Pseudomonas putida PP_4104 Glutathione S-transferase family protein [Q88FJ1]

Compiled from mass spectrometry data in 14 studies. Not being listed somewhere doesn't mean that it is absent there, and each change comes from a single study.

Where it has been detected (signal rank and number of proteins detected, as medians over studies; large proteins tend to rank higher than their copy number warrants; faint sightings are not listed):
• cultured cells: rank 860 of 2000 (14 studies, middle half 810 to 940)

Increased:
• 48 h vs 8 h in tubes — Pseudomonas putida KT2440 engineered strain 2595 — 1.7-fold (n=3)
• 0.2 mM NaF vs no NaF in crcB deletion — Pseudomonas putida KT2440 cells in early exponential growth — 1.6-fold (n=3)

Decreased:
• gacA deletion vs parent strain — engineered Pseudomonas putida KT2440 strain 2162 cells — 2.1-fold (n=4)